GrpE protein homolog (I79_002045) in Cricetulus griseus

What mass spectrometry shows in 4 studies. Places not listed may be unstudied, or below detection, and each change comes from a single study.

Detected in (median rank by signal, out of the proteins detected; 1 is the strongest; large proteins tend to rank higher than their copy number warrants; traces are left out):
CHO-K1GS cells | #380 of 4700 (1 study)
CHO-K1 cells | #980 of 4400 (3 studies, 610 to 1700)

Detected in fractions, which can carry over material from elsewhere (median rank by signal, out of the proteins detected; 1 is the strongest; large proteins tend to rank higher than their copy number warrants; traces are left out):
CHO cells, subcellular fractions pooled | #390 of 4600 (1 study)